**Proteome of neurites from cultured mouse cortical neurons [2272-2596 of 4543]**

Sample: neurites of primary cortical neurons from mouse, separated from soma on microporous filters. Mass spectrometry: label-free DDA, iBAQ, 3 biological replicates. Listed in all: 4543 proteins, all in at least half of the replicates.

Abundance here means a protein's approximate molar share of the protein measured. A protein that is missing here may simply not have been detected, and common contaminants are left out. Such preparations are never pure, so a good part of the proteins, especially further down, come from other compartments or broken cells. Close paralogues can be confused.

rank	gene	description	share (ppm)	detected in
2272	Ankrd46	Ankyrin repeat domain-containing protein 46	30	3/3
2273	Dhodh	Dihydroorotate dehydrogenase (quinone), mitochondrial	30	3/3
2274	F8a1	40-kDa huntingtin-associated protein	29	3/3
2275	Tenm4	Teneurin-4	29	3/3
2276	Hycc1	Hyccin	29	3/3
2277	Hp1bp3	Heterochromatin protein 1-binding protein 3	29	3/3
2278	Scn3b	Sodium channel regulatory subunit beta-3	29	3/3
2279	Atl3	Atlastin-3	29	3/3
2280	Lsm12	Protein LSM12	29	3/3
2281	Afg2a	ATPase family gene 2 protein homolog A	29	3/3
2282	Grip1	Glutamate receptor-interacting protein 1	29	3/3
2283	Fn3krp	Ketosamine-3-kinase	29	3/3
2284	Mtap	S-methyl-5'-thioadenosine phosphorylase	29	3/3
2285	Mtarc2	Mitochondrial amidoxime reducing component 2	29	3/3
2286	Arhgef11	Rho guanine nucleotide exchange factor 11	29	3/3
2287	Ddx19b	RNA helicase	29	3/3
2288	Ptprk	Receptor-type tyrosine-protein phosphatase kappa	29	3/3
2289	Vps33b	Vacuolar protein sorting-associated protein 33B	29	3/3
2290	Ccdc136	Coiled-coil domain-containing protein 136	29	3/3
2291	Rabgef1	Rab5 GDP/GTP exchange factor	29	3/3
2292	Igsf9b	Protein turtle homolog B	29	2/3
2293	Znrf2	E3 ubiquitin-protein ligase ZNRF2	29	3/3
2294	Svip	Small VCP/p97-interacting protein	29	3/3
2295	Oxr1	Oxidation resistance protein 1	29	3/3
2296	Adk	Adenosine kinase	29	3/3
2297	Rnf11	RING finger protein 11	29	3/3
2298	Bri3bp	BRI3-binding protein	29	3/3
2299	Adam11	Disintegrin and metalloproteinase domain-containing protein 11	29	3/3
2300	Rps24	Small ribosomal subunit protein eS24	28	3/3
2301	Mapt	Microtubule-associated protein tau	28	3/3
2302	Fbxo3	F-box only protein 3	28	3/3
2303	Tdrkh	Tudor and KH domain-containing protein	28	3/3
2304	Arih1	E3 ubiquitin-protein ligase ARIH1	28	3/3
2305	Prkar1b	cAMP-dependent protein kinase type I-beta regulatory subunit	28	3/3
2306	Gfod1	Glucose-fructose oxidoreductase domain-containing protein 1	28	3/3
2307	Arhgap23	Rho GTPase-activating protein 23	28	3/3
2308	Dmwd	Dystrophia myotonica WD repeat-containing protein	28	3/3
2309	Chchd3	MICOS complex subunit Mic19	28	3/3
2310	Abhd17c	Alpha/beta hydrolase domain-containing protein 17C	28	3/3
2311	Akap12	A-kinase anchor protein 12	28	3/3
2312	Polr2d	DNA-directed RNA polymerase II subunit RPB4	28	3/3
2313	Prickle2	Prickle-like protein 2	28	3/3
2314	Fam131b	Protein FAM131B	28	3/3
2315	Ppp6r1	Serine/threonine-protein phosphatase 6 regulatory subunit 1	28	3/3
2316	Slc30a1	Proton-coupled zinc antiporter SLC30A1	28	3/3
2317	Creld1	Protein disulfide isomerase Creld1	28	3/3
2318	Bcas3	BCAS3 microtubule associated cell migration factor	28	3/3
2319	Edc3	Enhancer of mRNA-decapping protein 3	28	3/3
2320	Timm23	Mitochondrial import inner membrane translocase subunit Tim23	28	3/3
2321	Prpf19	Pre-mRNA-processing factor 19	28	3/3
2322	Mon2	Protein MON2 homolog	28	3/3
2323	Ranbp9	Ran-binding protein 9	28	3/3
2324	Abi2	Abl interactor 2	28	3/3
2325	Abcd3	ATP-binding cassette sub-family D member 3	28	3/3
2326	Gabra5	Gamma-aminobutyric acid receptor subunit alpha-5	28	3/3
2327	Sec24b	SEC24 homolog B, COPII coat complex component	28	3/3
2328	Csdc2	Cold shock domain-containing protein C2	28	3/3
2329	Tmed9	Transmembrane emp24 domain-containing protein 9	28	3/3
2330	Skic8	Superkiller complex protein 8	28	3/3
2331	Akap5	A-kinase anchor protein 5	27	3/3
2332	Pdk3	[Pyruvate dehydrogenase (acetyl-transferring)] kinase isozyme 3, mitochondrial	27	3/3
2333	Mtx1	Metaxin-1	27	3/3
2334	Dyrk1a	Dual specificity tyrosine-phosphorylation-regulated kinase 1A	27	3/3
2335	Sgip1	SH3-containing GRB2-like protein 3-interacting protein 1	27	3/3
2336	Hnrnpa1	Heterogeneous nuclear ribonucleoprotein A1	27	3/3
2337	Tanc2	Protein TANC2	27	3/3
2338	Aldh6a1	Methylmalonate-semialdehyde/malonate-semialdehyde dehydrogenase [acylating], mitochondrial	27	3/3
2339	Tmem9b	Transmembrane protein 9B	27	3/3
2340	Ppp1cc	Serine/threonine-protein phosphatase PP1-gamma catalytic subunit	27	3/3
2341	Msra	Mitochondrial peptide methionine sulfoxide reductase	27	3/3
2342	Kctd3	BTB/POZ domain-containing protein KCTD3	27	3/3
2343	RtcA	RNA 3'-terminal phosphate cyclase	27	3/3
2344	Znrd2	Protein ZNRD2	27	3/3
2345	Cpne7	Copine-7	27	3/3
2346	Usp24	Ubiquitin carboxyl-terminal hydrolase 24	27	3/3
2347	Pam	Peptidyl-glycine alpha-amidating monooxygenase	27	3/3
2348	Mlst8	Target of rapamycin complex subunit LST8	27	3/3
2349	Fundc2	FUN14 domain-containing protein 2	27	3/3
2350	Coro7	Coronin-7	27	3/3
2351	Prrc1	Protein PRRC1	27	3/3
2352	Bid	BH3-interacting domain death agonist	27	3/3
2353	Tspan13	Tetraspanin-13	27	3/3
2354	Gss	Glutathione synthetase	27	3/3
2355	Ttc1	Tetratricopeptide repeat protein 1	27	3/3
2356	Igbp1	Immunoglobulin-binding protein 1	27	3/3
2357	Rpl11	Large ribosomal subunit protein uL5	27	3/3
2358	Igsf3	Immunoglobulin superfamily member 3	27	3/3
2359	Sema4d	Semaphorin-4D	27	3/3
2360	Jagn1	Protein jagunal homolog 1	26	3/3
2361	Man2c1	Alpha-mannosidase 2C1	26	3/3
2362	Tmem126a	Transmembrane protein 126A	26	3/3
2363	Etfdh	Electron transfer flavoprotein-ubiquinone oxidoreductase, mitochondrial	26	3/3
2364	Fau	Ubiquitin-like FUBI-ribosomal protein eS30 fusion protein	26	3/3
2365	Gstz1	Maleylacetoacetate isomerase	26	3/3
2366	Tmem47	Transmembrane protein 47	26	3/3
2367	Efl1	Elongation factor-like GTPase 1	26	3/3
2368	Mmab	Corrinoid adenosyltransferase MMAB	26	3/3
2369	Eps8	Epidermal growth factor receptor kinase substrate 8	26	3/3
2370	Aifm1	Apoptosis-inducing factor 1, mitochondrial	26	3/3
2371	C1qtnf4	Complement C1q tumor necrosis factor-related protein 4	26	3/3
2372	Pnoc	Prepronociceptin	26	3/3
2373	Stx8	Syntaxin-8	26	3/3
2374	Psmg2	Proteasome assembly chaperone 2	26	3/3
2375	Zfand2b	AN1-type zinc finger protein 2B	26	3/3
2376	Scp2	Sterol carrier protein 2	26	3/3
2377	Nt5c3a	Cytosolic 5'-nucleotidase 3A	26	3/3
2378	Bnip1	Vesicle transport protein SEC20	26	3/3
2379	Tpm3	Tropomyosin 3, gamma	26	3/3
2380	Gtpbp1	GTP-binding protein 1	26	3/3
2381	Gga3	ADP-ribosylation factor-binding protein GGA3	26	3/3
2382	Ccdc127	Coiled-coil domain-containing protein 127	26	3/3
2383	Tenm3	Teneurin-3	26	3/3
2384	Apeh	Acylamino-acid-releasing enzyme	26	3/3
2385	Gabra1	Gamma-aminobutyric acid receptor subunit alpha-1	26	3/3
2386	Cyth3	Cytohesin-3	25	3/3
2387	Aldh3a2	Aldehyde dehydrogenase family 3 member A2	25	3/3
2388	Wdr44	WD repeat-containing protein 44	25	3/3
2389	Tsc1	Hamartin	25	3/3
2390	C1qc	Complement C1q subcomponent subunit C	25	3/3
2391	Lrrc8a	Volume-regulated anion channel subunit LRRC8A	25	3/3
2392	Pcdh10	OL-protocadherin isoform	25	3/3
2393	Dgki	Diacylglycerol kinase iota	25	3/3
2394	Lsm2	U6 snRNA-associated Sm-like protein LSm2	25	3/3
2395	Mpp3	MAGUK p55 subfamily member 3	25	3/3
2396	Zwint	Outer kinetochore KNL1 complex subunit ZWINT	25	3/3
2397	Ccdc177	Coiled-coil domain-containing protein 177	25	3/3
2398	Syt3	Synaptotagmin-3	25	3/3
2399	Plec	Plectin	25	3/3
2400	Hccs	Holocytochrome c-type synthase	25	3/3
2401	Dpp8	Dipeptidyl peptidase 8	25	3/3
2402	Cemip	Cell migration-inducing and hyaluronan-binding protein	25	3/3
2403	Spp1	Osteopontin	25	2/3
2404	Tmem163	Transmembrane protein 163	25	3/3
2405	Frrs1l	DOMON domain-containing protein FRRS1L	25	3/3
2406	Ptprj	Receptor-type tyrosine-protein phosphatase eta	25	3/3
2407	Svbp	Small vasohibin-binding protein	25	3/3
2408	Sh3kbp1	SH3 domain-containing kinase-binding protein 1	25	3/3
2409	Smdt1	Essential MCU regulator, mitochondrial	25	3/3
2410	Lrrc8b	Volume-regulated anion channel subunit LRRC8B	25	3/3
2411	Nudt18	8-oxo-dGDP phosphatase NUDT18	25	3/3
2412	Agtpbp1	Cytosolic carboxypeptidase 1	25	3/3
2413	Asap1	Arf-GAP with SH3 domain, ANK repeat and PH domain-containing protein 1	25	3/3
2414	Tex264	Testis-expressed protein 264 homolog	25	3/3
2415	Vps18	Vacuolar protein sorting-associated protein 18 homolog	25	3/3
2416	Ciao1	Probable cytosolic iron-sulfur protein assembly protein CIAO1	25	3/3
2417	Scrn3	Secernin-3	25	3/3
2418	Sphk2	Sphingosine kinase 2	25	3/3
2419	Tnpo1	Transportin-1	25	3/3
2420	Rufy3	Protein RUFY3	25	3/3
2421	Braf	Serine/threonine-protein kinase B-raf	25	3/3
2422	Bdnf	Neurotrophic factor BDNF precursor form	25	3/3
2423	Exoc6	Exocyst complex component 6	25	3/3
2424	G6pc3	Glucose-6-phosphatase 3	25	3/3
2425	Aida	Axin interactor, dorsalization-associated protein	25	3/3
2426	Arxes2/Arxes1	Adipocyte-related X-chromosome expressed sequence 2	25	3/3
2427	Slc2a13	Proton myo-inositol cotransporter	25	3/3
2428	Zyg11b	Protein zyg-11 homolog B	25	3/3
2429	Micu2	Calcium uptake protein 2, mitochondrial	25	3/3
2430	Zbtb18	Zinc finger and BTB domain-containing protein 18	24	3/3
2431	Dock7	Dedicator of cytokinesis protein 7	24	3/3
2432	Adcy9	Adenylate cyclase type 9	24	3/3
2433	Myg1	MYG1 exonuclease	24	3/3
2434	Mrps10	Small ribosomal subunit protein uS10m	24	3/3
2435	Mrps22	Small ribosomal subunit protein mS22	24	3/3
2436	Eif3d	Eukaryotic translation initiation factor 3 subunit D	24	3/3
2437	Synpo	Synaptopodin	24	3/3
2438	Mrps6	Small ribosomal subunit protein bS6m	24	3/3
2439	Me2	NAD-dependent malic enzyme, mitochondrial	24	3/3
2440	Fntb	Protein farnesyltransferase subunit beta	24	3/3
2441	Cox17	Cytochrome c oxidase copper chaperone	24	3/3
2442	Arvcf	Splicing regulator ARVCF	24	3/3
2443	Apc	Adenomatous polyposis coli protein	24	3/3
2444	Adck1	AarF domain-containing protein kinase 1	24	3/3
2445	Trappc10	Trafficking protein particle complex subunit 10	24	3/3
2446	Rangap1	Ran GTPase-activating protein 1	24	3/3
2447	Gucy1a2	Guanylate cyclase soluble subunit alpha-2	24	3/3
2448	Plxnc1	Plexin-C1	24	3/3
2449	Commd5	COMM domain-containing protein 5	24	3/3
2450	Rps27	Small ribosomal subunit protein eS27	24	3/3
2451	Slc25a10	Mitochondrial dicarboxylate carrier	24	3/3
2452	Mtco1	Cytochrome c oxidase subunit 1	24	3/3
2453	Mthfd1l	Monofunctional C1-tetrahydrofolate synthase, mitochondrial	24	3/3
2454	Mapk10	Mitogen-activated protein kinase 10	24	3/3
2455	Ferry3	FERRY endosomal RAB5 effector complex subunit 3	24	3/3
2456	Stx17	Syntaxin-17	24	3/3
2457	Chmp2a	Charged multivesicular body protein 2a	24	3/3
2458	Git2	ARF GTPase-activating protein GIT2	24	3/3
2459	Vamp1	Vesicle-associated membrane protein 1	24	3/3
2460	Rtn4rl2	Reticulon-4 receptor-like 2	24	3/3
2461	Erh	Enhancer of rudimentary homolog	24	3/3
2462	Cd47	Leukocyte surface antigen CD47	24	3/3
2463	Abhd16a	Phosphatidylserine lipase ABHD16A	24	3/3
2464	Hid1	Protein HID1	24	3/3
2465	Dock9	Dedicator of cytokinesis protein 9	23	3/3
2466	Lrfn5	Leucine-rich repeat and fibronectin type-III domain-containing protein 5	23	3/3
2467	Ube4a	Ubiquitin conjugation factor E4 A	23	3/3
2468	Rpl12	Large ribosomal subunit protein uL11	23	3/3
2469	Retreg3	Reticulophagy regulator 3	23	3/3
2470	Ormdl3/Ormdl2	ORM1-like protein 3	23	3/3
2471	Acss2	Acetyl-coenzyme A synthetase, cytoplasmic	23	3/3
2472	Stk4	Serine/threonine-protein kinase 4	23	3/3
2473	Arhgef12	Rho guanine nucleotide exchange factor 12	23	3/3
2474	Nptx1	Neuronal pentraxin-1	23	3/3
2475	Mast1	Microtubule-associated serine/threonine-protein kinase 1	23	3/3
2476	Snrpg	Small nuclear ribonucleoprotein G	23	3/3
2477	Prkci	Protein kinase C iota type	23	3/3
2478	Ranbp6	Ran-binding protein 6	23	3/3
2479	Rapgef1	CRK SH3-binding GNRP	23	3/3
2480	Csrp2	Cysteine and glycine-rich protein 2	23	3/3
2481	Sord	Sorbitol dehydrogenase	23	3/3
2482	Nisch	Nischarin	23	3/3
2483	Clip3	CAP-Gly domain-containing linker protein 3	23	3/3
2484	Mpp1	55 kDa erythrocyte membrane protein	23	3/3
2485	Mars1	Methionine--tRNA ligase, cytoplasmic	23	3/3
2486	Slc1a3	Excitatory amino acid transporter 1	23	3/3
2487	H1-4	Histone H1.4	23	3/3
2488	Ppp1r11	E3 ubiquitin-protein ligase PPP1R11	23	3/3
2489	Lrpap1	Alpha-2-macroglobulin receptor-associated protein	23	3/3
2490	Coq9	Ubiquinone biosynthesis protein COQ9, mitochondrial	23	3/3
2491	Abhd17b	Alpha/beta hydrolase domain-containing protein 17B	23	3/3
2492	Pacsin2	Protein kinase C and casein kinase substrate in neurons protein 2	23	3/3
2493	Hnrnpa0	Heterogeneous nuclear ribonucleoprotein A0	23	3/3
2494	Desi1	Desumoylating isopeptidase 1	23	3/3
2495	Megf9	Multiple epidermal growth factor-like domains protein 9	23	3/3
2496	Gfra2	GDNF family receptor alpha-2	23	3/3
2497	Rabgap1l	Rab GTPase-activating protein 1-like	23	3/3
2498	5031439G07Rik	Uncharacterized protein KIAA0930 homolog	23	3/3
2499	Rps6	Small ribosomal subunit protein eS6	23	2/3
2500	Dolpp1	Dolichyldiphosphatase 1	23	3/3
2501	Mrpl50	Large ribosomal subunit protein mL50	23	3/3
2502	Metap1	Methionine aminopeptidase 1	23	3/3
2503	Rps15a	Small ribosomal subunit protein uS8	23	3/3
2504	C1qa	Complement C1q subcomponent subunit A	23	3/3
2505	Ldah	Lipid droplet-associated hydrolase	23	3/3
2506	Cd276	CD276 antigen	23	3/3
2507	Xpot	Exportin-T	23	3/3
2508	Hdac4	Histone deacetylase 4	23	3/3
2509	Add1	Alpha-adducin	23	3/3
2510	Tor1aip1	Torsin-1A-interacting protein 1	22	3/3
2511	Actn2	Alpha-actinin-2	22	3/3
2512	Sparcl1	SPARC-like protein 1	22	3/3
2513	Hk2	Hexokinase-2	22	3/3
2514	Cmip	C-Maf-inducing protein	22	3/3
2515	Cpt1c	Palmitoyl thioesterase CPT1C	22	3/3
2516	Htra1	Serine protease HTRA1	22	3/3
2517	Bphl	Serine hydrolase BPHL	22	3/3
2518	Trmt112	Multifunctional methyltransferase subunit TRM112-like protein	22	3/3
2519	Plppr5	Phospholipid phosphatase-related protein type 5	22	3/3
2520	Arhgap39	Rho GTPase-activating protein 39	22	3/3
2521	Bpnt1	3'(2'),5'-bisphosphate nucleotidase 1	22	3/3
2522	Vars1	Valine--tRNA ligase	22	3/3
2523	Vti1a	Vesicle transport through interaction with t-SNAREs homolog 1A	22	3/3
2524	Grin1	Glutamate receptor ionotropic, NMDA 1	22	3/3
2525	Lpcat1	Lysophosphatidylcholine acyltransferase 1	22	3/3
2526	Cttnbp2nl	CTTNBP2 N-terminal-like protein	22	3/3
2527	Nat10	RNA cytidine acetyltransferase	22	3/3
2528	Chga	Chromogranin-A	22	3/3
2529	Tmem167a	Protein kish-A	22	3/3
2530	Ctbp2	C-terminal-binding protein 2	22	3/3
2531	Fads2	Acyl-CoA 6-desaturase	22	3/3
2532	Mrpl22	Large ribosomal subunit protein uL22m	22	3/3
2533	Cdc16	Cell division cycle protein 16 homolog	22	3/3
2534	Gmpr2	GMP reductase 2	22	3/3
2535	Tbc1d19	TBC1 domain family, member 19	22	3/3
2536	Ankrd13d	Ankyrin repeat domain-containing protein 13D	22	3/3
2537	Nudt3	Diphosphoinositol polyphosphate phosphohydrolase 1	22	2/3
2538	Ubash3b	Ubiquitin-associated and SH3 domain-containing protein B	22	3/3
2539	Chchd2	Coiled-coil-helix-coiled-coil-helix domain-containing protein 2	22	3/3
2540	Mycbp	c-Myc-binding protein	22	3/3
2541	Wipf3	WAS/WASL-interacting protein family member 3	22	3/3
2542	Borcs5	BLOC-1-related complex subunit 5	22	3/3
2543	Dnajb11	DnaJ homolog subfamily B member 11	22	3/3
2544	Rps16	Small ribosomal subunit protein uS9	22	3/3
2545	Dbt	Lipoamide acyltransferase component of branched-chain alpha-keto acid dehydrogenase complex, mitochondrial	22	3/3
2546	Bcr	Breakpoint cluster region protein	22	3/3
2547	E0CYV9	Uncharacterized protein C4orf54 homolog	22	3/3
2548	Csnk1e	Casein kinase I isoform epsilon	22	3/3
2549	Vamp4	Vesicle-associated membrane protein 4	21	3/3
2550	Timm17b	Mitochondrial import inner membrane translocase subunit Tim17-B	21	3/3
2551	Copg2	Coatomer subunit gamma-2	21	3/3
2552	Plcl1	Inactive phospholipase C-like protein 1	21	3/3
2553	Spryd4	SPRY domain-containing protein 4	21	3/3
2554	Srsf2	Serine/arginine-rich splicing factor 2	21	3/3
2555	Ahcyl2	Putative adenosylhomocysteinase 3	21	3/3
2556	Ptn	Pleiotrophin	21	3/3
2557	Snrpd3	Small nuclear ribonucleoprotein Sm D3	21	3/3
2558	Naa35	N-alpha-acetyltransferase 35, NatC auxiliary subunit	21	3/3
2559	Wfs1	Wolframin	21	3/3
2560	Ate1	Arginyl-tRNA--protein transferase 1	21	3/3
2561	Birc6	Dual E2 ubiquitin-conjugating enzyme/E3 ubiquitin-protein ligase BIRC6	21	3/3
2562	Letmd1	LETM1 domain-containing protein 1	21	3/3
2563	Ncoa1	Nuclear receptor coactivator 1	21	2/3
2564	Acap2	Arf-GAP with coiled-coil, ANK repeat and PH domain-containing protein 2	21	3/3
2565	Slc24a2	Sodium/potassium/calcium exchanger 2	21	3/3
2566	Pde4b	Phosphodiesterase	21	3/3
2567	Mrps28	Small ribosomal subunit protein bS1m	21	3/3
2568	Rpl34	Large ribosomal subunit protein eL34	21	3/3
2569	Txndc5	Thioredoxin domain-containing protein 5	21	3/3
2570	Nt5c3b	7-methylguanosine phosphate-specific 5'-nucleotidase	21	3/3
2571	Tpbg	Trophoblast glycoprotein	21	3/3
2572	Nipsnap3b	Protein NipSnap homolog 3B	21	3/3
2573	Cyb5b	Cytochrome b5 type B	21	3/3
2574	Raph1	Ras association (RalGDS/AF-6) and pleckstrin homology domains 1	21	3/3
2575	Lclat1	Lysocardiolipin acyltransferase 1	21	3/3
2576	Usp47	Ubiquitin carboxyl-terminal hydrolase 47	21	3/3
2577	Rpl3	Large ribosomal subunit protein uL3	21	3/3
2578	Rabl2	Rab-like protein 2A	21	3/3
2579	Clcn3	H(+)/Cl(-) exchange transporter 3	21	3/3
2580	Tmem181a	Transmembrane protein 181A	21	3/3
2581	Timp2	Metalloproteinase inhibitor 2	20	3/3
2582	Nedd4l	E3 ubiquitin-protein ligase NEDD4-like	20	3/3
2583	Fahd2a	Oxaloacetate tautomerase Fahd2a, mitochondrial	20	3/3
2584	Slc2a1	Solute carrier family 2, facilitated glucose transporter member 1	20	3/3
2585	Elmo2	Engulfment and cell motility protein 2	20	3/3
2586	Ccdc93	Coiled-coil domain-containing protein 93	20	3/3
2587	Cpne1	Copine-1	20	3/3
2588	Ankrd34a	Ankyrin repeat domain 34A	20	3/3
2589	Bag1	BAG family molecular chaperone regulator 1	20	3/3
2590	Tsc2	Tuberin	20	3/3
2591	Senp8	Sentrin-specific protease 8	20	3/3
2592	Selenot	Thioredoxin reductase-like selenoprotein T	20	3/3
2593	Dnajc13	DnaJ heat shock protein family (Hsp40) member C13	20	3/3
2594	Sec14l1	SEC14-like protein 1	20	3/3
2595	Psd2	PH and SEC7 domain-containing protein 2	20	3/3
2596	Htt	Huntingtin	20	3/3